## Homo sapiens Krev interaction trapped protein 1 (KRIT1)

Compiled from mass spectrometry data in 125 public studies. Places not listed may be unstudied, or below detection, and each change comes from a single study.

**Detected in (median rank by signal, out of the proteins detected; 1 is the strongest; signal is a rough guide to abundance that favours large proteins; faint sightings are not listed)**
• OCI-Ly1 cells | rank 960 of 7900 (1 study)
• JJN-3 cells | rank 1400 of 8400 (1 study)
• NCI-H929 cells | rank 2200 of 8500 (1 study)
• mesenchymal stem cells | rank 2000 of 6300 (1 study)
• dental pulp stem cells | rank 2200 of 4400 (1 study)
• kidney tubular epithelial cells | rank 3400 of 9200 (1 study)
• valve interstitial cells | rank 3200 of 7600 (1 study)
• MM.1S cells | rank 3400 of 7600 (2 studies, 2800 to 3900)
• prefrontal cortex | rank 3700 of 8500 (1 study)
• MIA PaCa-2 cells | rank 3500 of 7000 (1 study)
• K029A cells | rank 3400 of 6300 (1 study)
• KBM-7 cells | rank 3900 of 7500 (1 study)
• Kasumi-1 cells | rank 3000 of 4500 (1 study)
• 2-cell embryo | rank 3500 of 6100 (1 study)
• NCI-H1568 cells | rank 3800 of 7200 (1 study)
• TEX cells | rank 3700 of 6800 (1 study)
• hTERT RPE-1 cells | rank 3800 of 7100 (1 study)
• germinal vesicle oocytes | rank 3600 of 6000 (1 study)
• OE33 cells | rank 3500 of 5500 (1 study)
• foreskin fibroblasts | rank 4000 of 7200 (1 study)
• T-ALL cells | rank 4200 of 7500 (1 study)
• proximal tubular epithelial cells | rank 3900 of 6400 (1 study)
• Hs 578T cells | rank 3800 of 5800 (1 study)
• RC-K8 cells | rank 4500 of 7800 (1 study)
• SH-SY5Y cells | rank 4800 of 8700 (7 studies, 4600 to 6100)
• Ramos cells | rank 4200 of 6600 (1 study)
• MEL202 R625G-DEG cells | rank 4600 of 7900 (1 study)
• BT-20 cells | rank 4700 of 8100 (1 study)
• HL-60 cells | rank 4000 of 5900 (1 study)
• cultured adipocytes | rank 4100 of 6000 (1 study)
• A673 cells | rank 4200 of 6300 (1 study)
• HT-29 cells | rank 4800 of 8000 (2 studies, 3400 to 6200)
• peripheral blood mononuclear cells | rank 4100 of 5900 (1 study)
• mesangial cells | rank 4500 of 6800 (1 study)
• dermal fibroblasts | rank 4600 of 7200 (2 studies, 4100 to 5100)
• MCF7 cells | rank 4900 of 8000 (6 studies, 460 to 6100)
• ARPE-19 cells | rank 4900 of 8300 (1 study)
• HUVEC | rank 4400 of 6500 (3 studies, 4100 to 5400)
• U2OS cells | rank 4800 of 7800 (6 studies, 4000 to 5700)
• SK-N-BE(2) cells | rank 4800 of 7600 (1 study)
• embryoid bodies | rank 4700 of 7200 (1 study)
• HEK293 cells | rank 5400 of 9300 (2 studies)
• renal proximal tubular epithelial cells | rank 4500 of 6400 (1 study)
• NALM-6 cells | rank 5000 of 8100 (1 study)
• A-498 cells | rank 4800 of 7400 (1 study)
• lung endothelial cells | rank 5200 of 8500 (1 study)
• BT-549 cells | rank 4900 of 7500 (1 study)
• Mast97 cells | rank 5300 of 8700 (1 study)
• blood outgrowth endothelial cells | rank 5100 of 8300 (1 study)
• SUM159PT cells | rank 4800 of 7200 (1 study)
• induced pluripotent stem cells | rank 4800 of 7200 (1 study)
• liver endothelial cells | rank 5300 of 8400 (1 study)
• PANC-1 cells | rank 5400 of 8600 (1 study)
• cardiac endothelial cells | rank 5400 of 8400 (1 study)
• fibroblasts | rank 5100 of 7600 (1 study)
• MD55A3 cells | rank 5200 of 7700 (1 study)
• LP-1 cells | rank 5300 of 8100 (1 study)
• KCNR cells | rank 5500 of 8700 (1 study)
• lentoid bodies | rank 5500 of 8700 (1 study)
• aortic endothelial cells | rank 5500 of 8600 (1 study)
• brain endothelial cells | rank 5500 of 8500 (1 study)
• kidney endothelial cells | rank 5500 of 8500 (1 study)
• Jurkat cells | rank 5300 of 7700 (3 studies, 91 to 5700)
• HMy2.C1R cells | rank 5400 of 7700 (1 study)
• OPM-2 cells | rank 5500 of 8100 (1 study)
• HFFF-TERT fibroblasts (Homo sapiens with Human betaherpesvirus 5) | rank 5400 of 7800 (1 study)
• A375 cells | rank 5800 of 9000 (1 study)
• HCT116 cells | rank 6100 of 9900 (2 studies)
• MAST109 cells | rank 5800 of 8700 (1 study)
• SK-MEL-28 cells | rank 6500 of 11000 (1 study)
• LS180 cells | rank 6500 of 11000 (1 study)
• medulloblastoma | rank 5700 of 8200 (1 study)
• HEK293T cells | rank 5900 of 8800 (2 studies, 5100 to 6600)
• medulloblastoma tumor | rank 5700 of 8300 (1 study)
• Huh7 cells | rank 6600 of 11000 (1 study)
• endothelial colony forming cells | rank 5800 of 8300 (1 study)
• 1321N1 cells | rank 6600 of 11000 (1 study)
• head and neck squamous cell carcinoma tumor | rank 6100 of 9200 (1 study)
• lymphoma cell lines | rank 6100 of 9100 (1 study)
• D283 Med cells | rank 6200 of 9600 (1 study)
• MDA-MB-231 cells | rank 6200 of 9400 (1 study)
• Merkel cell carcinoma xenograft tumor (Homo sapiens with Mus musculus) | rank 6900 of 11000 (1 study)
• prostate cancer cells | rank 6700 of 9600 (1 study)
• MDA-MB-468 cells | rank 7200 of 11000 (1 study)

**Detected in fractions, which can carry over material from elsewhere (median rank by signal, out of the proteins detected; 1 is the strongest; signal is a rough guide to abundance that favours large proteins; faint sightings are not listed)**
• PANC-1 cells, extracellular vesicles | rank 490 of 2500 (1 study)
• amniotic fluid, extracellular vesicles | rank 610 of 3400 (1 study)
• plasma cells, cell surface | rank 780 of 3500 (1 study)
• A549 cells, early endosomes (Homo sapiens with Influenza A virus) | rank 1800 of 7400 (1 study)
• angular gyrus, sarkosyl-insoluble fraction | rank 2200 of 7500 (1 study)

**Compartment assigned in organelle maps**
• plasma membrane | U2OS cells, THP-1 cells

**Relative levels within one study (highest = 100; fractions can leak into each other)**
• biliary tract cancer cell lines 100, kidney cancer cell lines 57, central nervous system cancer cell lines 55, esophagus cancer cell lines 51, down to urinary tract cancer cells 30
• RKO cells 100, HT-29 cells 67, induced pluripotent stem cells 43
• fractions of trophectoderm stem cells: extracellular vesicles 100
• GIN31 cells membranes 100, GIN8 cells membranes 69, astrocytes membranes 45
• MOLM-16 cells 100, K562 cells 36, NOMO-1 cells 36
• fractions of MDA-MB-231 cells: small extracellular vesicles 100, large extracellular vesicles 57, motile vesicles 53, blebbisomes 42

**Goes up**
• doxycycline-induced EWSR1-FLI1 knockdown vs untreated, in human A673 Ewing sarcoma cells with doxycycline-inducible EWSR1-FLI1 shRNA: 3.8× (n=3)
• embryoid body differentiation vs undifferentiated stem cells, in embryoid bodies differentiated from human HS980 embryonic stem cells vs human HS980 embryonic stem cells: 1.5× (n=3)
• MG132 (from 2 h after infection) vs no MG132, in vaccinia virus infection at 12 h, in human HFFF-TERT fibroblasts: 1.6× (n=3)
• induced hepatocytes vs iPSCs, both control, in induced hepatocytes differentiated from human iPSCs in culture vs human induced pluripotent stem cells: 1.7× (n=5)
• Ngn2-induced neurons (18 days) vs hiPSCs, in human hiPSC-derived Ngn2-induced neurons vs human hiPSCs: 12× (n=2)
• day 2 vs day 0 of neuronal differentiation, in H9 human embryonic stem cells differentiating into induced neurons by NGN2 induction: 1.3× (n=2)
• day 4 vs day 0 of neuronal differentiation, in H9 human embryonic stem cells differentiating into induced neurons by NGN2 induction: 1.5× (n=2)
• day 6 vs day 0 of neuronal differentiation, in H9 human embryonic stem cells differentiating into induced neurons by NGN2 induction: 1.4× (n=2)
• day 10 vs day 0 of neuronal differentiation, in H9 human embryonic stem cells differentiating into induced neurons by NGN2 induction: 1.4× (n=2)
• day 12 vs day 0 of neuronal differentiation, in H9 human embryonic stem cells differentiating into induced neurons by NGN2 induction: 1.4× (n=2)
• day 7 of neuronal induction vs undifferentiated iPSCs, in human iPSC-derived cells carrying doxycycline-inducible NGN2, cultured feeder-free: 1.7× (n=3)
• iPSC-derived endothelial cells (day 21) vs undifferentiated iPSCs, in human iPSC-derived endothelial cells vs human induced pluripotent stem cells: 3.2× (n=3)
• day 9 of differentiation vs day 0 iPSCs, in human Ff-I01 iPSCs differentiated into hepatocyte-like cells in 2D culture: 1.7× (n=3)
• day 11 of differentiation vs day 0 iPSCs, in human Ff-I01 iPSCs differentiated into hepatocyte-like cells in 2D culture: 1.8× (n=3)
• day 13 of differentiation vs day 0 iPSCs, in human Ff-I01 iPSCs differentiated into hepatocyte-like cells in 2D culture: 2× (n=3)
• erdafitinib-resistant vs parental, in human JMSU1 bladder cancer cells: 1.5× (n=3)
• long-term estrogen deprivation vs parental regular medium, in human MCF7 breast cancer cells: 1.6× (n=3)
• day 8 vs day 0 of neuronal induction, 2D culture, in human ReNcell neural stem cells differentiated into neurons: 3× (n=2)
• day 18 vs day 0 of neuronal induction, 2D culture, in human ReNcell neural stem cells differentiated into neurons: 2.3× (n=2)
• day 3 vs day 0 of neuronal induction, 3D culture, in human ReNcell neural stem cells differentiated into neurons: 2× (n=2)
• day 8 vs day 0 of neuronal induction, 3D culture, in human ReNcell neural stem cells differentiated into neurons: 2.4× (n=2)
• day 18 vs day 0 of neuronal induction, 3D culture, in human ReNcell neural stem cells differentiated into neurons: 2× (n=2)
• retinoic acid (7 days) vs vehicle, in human SH-SY5Y neuroblastoma cells: quantified only in RA 7 d (n=3)

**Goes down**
• gemcitabine (20 nM, 24 h) vs untreated, in human A375 melanoma cells: 1.7× (n=3)
• term vs second trimester gestation, in extracellular vesicles isolated from human amniotic fluid: 1.9× (n=6)
• EBV infection (2 days) vs uninfected, in primary B cells isolated from human peripheral blood and cultured: 1.5× (n=3)
• EBV infection (4 days) vs uninfected, in primary B cells isolated from human peripheral blood and cultured: 1.8× (n=3)
• EBV infection (7 days) vs uninfected, in primary B cells isolated from human peripheral blood and cultured: 1.6× (n=3)
• EBV infection (14 days) vs uninfected, in primary B cells isolated from human peripheral blood and cultured: 1.3× (n=3)
• covalent PIN1 inhibitor CL41 vs DMSO, in cultured human cells: 1.3× (n=2)
• CB039 (24 h) vs DMSO, in human HCT-116 colon cancer cells: 2.6× (n=4)
• CB093 (24 h) vs DMSO, in human HCT-116 colon cancer cells: 2× (n=4)
• MARCHF6 knockout vs non-targeting control, in human HEK293T cells: 1.6× (n=3)
• vaccinia virus 12 h vs 18 h mock, in human HFFF-TERT fibroblasts: 1.4× (n=3)
• vaccinia virus 18 h vs 18 h mock, in human HFFF-TERT fibroblasts: 1.6× (n=3)
• iPSC 201B7 vs parental dermal fibroblasts, in human induced pluripotent stem cells 201B7 vs human dermal fibroblasts HDF1388 in culture: 3.3× (n=3)
• JC polyomavirus infection (day 14) vs mock infection, in small extracellular vesicles from the supernatant of human iPSC-derived astrocytes: 1.7× (n=4)
• JC polyomavirus infection (day 28) vs mock infection, in small extracellular vesicles from the supernatant of human iPSC-derived astrocytes: 1.7× (n=4)
• TNFα and IL-1β stimulation (14 days) vs unstimulated, in small extracellular vesicles from the supernatant of human iPSC-derived astrocytes: 1.6× (n=5)
• activation for 6 h vs unstimulated, in human Jurkat T cells: 1.6× (n=3)
• STARD7 shRNA knockdown vs control shRNA, in human MCF7 breast cancer cells: 1.5× (n=3)
• radioresistant OE33R vs parental radiosensitive OE33P, in human OE33 oesophageal adenocarcinoma cells: 1.6× (n=4)
• doxycycline-induced CDS2 knockout vs DMSO vehicle, in human OMM2.5 uveal melanoma cells expressing Cas9 with a doxycycline-inducible CDS2 sgRNA: 1.4× (n=3)
• acidic pH 6.4 vs pH 7.4, both in hypoxia, in human SW1222 colorectal cancer cells: 1.5× (n=3)
• SW620 vs SW480 cells, in human SW620 colorectal adenocarcinoma cells vs human SW480 colorectal adenocarcinoma cells: 1.8× (n=3)
• temozolomide for 10 days vs untreated, in human U251 glioblastoma cells under continuous temozolomide treatment: 1.7× (n=5)

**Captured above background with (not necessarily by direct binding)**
• TurboID-TRIM52 pull-down vs TurboID-EGFP pull-down, both with epoxomicin, in streptavidin pull-downs of biotinylated proteins from human RKO cells expressing TurboID-TRIM52 vs streptavidin pull-downs of biotinylated proteins from human RKO cells expressing TurboID-EGFP: quantified only in TRIM52 epoxomicin (n=3)

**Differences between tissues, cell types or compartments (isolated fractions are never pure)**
• late vs early endosomes, infected without amphotericin B, in Homo sapiens A549 cells: 1.7× lower (n=3)
• HT-29 cells vs iPSCs, in Homo sapiens: 1.6× higher (n=3)
• 100,000 g pellet vs 10,000 g pellet, in extracellular vesicles from conditioned medium of human Jurkat cells: 3.7× higher (n=3)
• MoVes vs small EVs, in extracellular vesicles from human MDA-MB-231 breast cancer cells: 1.8× lower (n=3)
• RKO cells vs iPSCs, in Homo sapiens: 2.3× higher (n=3)
• extracellular vesicles vs whole cell lysate, in Homo sapiens trophectoderm stem cells: quantified only in EVs (n=6)

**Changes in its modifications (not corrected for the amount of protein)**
• S22 phosphorylation (O00522): CT45 siRNA vs control siRNA, untreated, in human 59M ovarian cancer cells: 1.6× lower (n=4)
• S22 phosphorylation (O00522): MRTX1257 (24 h) vs DMSO, in human MIA PaCa-2 pancreatic cancer cells: 1.3× higher (n=4)
• S22 phosphorylation (O00522): DYRK1B-SFB overexpression (doxycycline, 36 h) vs DYRK1B control line, in human RPE1 epithelial cells: 1.4× higher (n=2)
• S22 phosphorylation (O00522): 4 days vs 0 min of differentiation, in human pluripotent stem cells differentiating into cerebral organoids: 1.5× higher (n=4)
• S276 phosphorylation (O00522): SCF (8 min) vs untreated, in human skin-derived mast cells cultured from skin: 8.4× higher (n=3)